# Parvalbumin (pvalb8) in Danio rerio

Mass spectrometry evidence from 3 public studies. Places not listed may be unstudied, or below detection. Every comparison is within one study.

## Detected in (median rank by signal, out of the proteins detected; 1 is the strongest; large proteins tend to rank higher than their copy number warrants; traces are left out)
  endothelial cells — rank 340 of 2000 (1 study)
  embryo — rank 770 of 1500 (1 study)
  larval trunk — rank 1900 of 5700 (1 study)